# Schizosaccharomyces pombe pol5 – rDNA transcriptional regulator pol5 [O60094]

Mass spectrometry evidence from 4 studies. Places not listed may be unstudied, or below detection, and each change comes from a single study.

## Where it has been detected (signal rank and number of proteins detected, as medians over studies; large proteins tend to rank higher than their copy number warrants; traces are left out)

cultured cells — no. 1200 of 2400 (3 studies, 1100 to 1200)

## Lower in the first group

phosphate-free medium for 8 h vs before starvation — Schizosaccharomyces pombe whole-cell lysates — 1.5×
phosphate-free medium for 12 h vs before starvation — Schizosaccharomyces pombe whole-cell lysates — 1.6×
phosphate-free medium for 24 h vs before starvation — Schizosaccharomyces pombe whole-cell lysates — 1.7×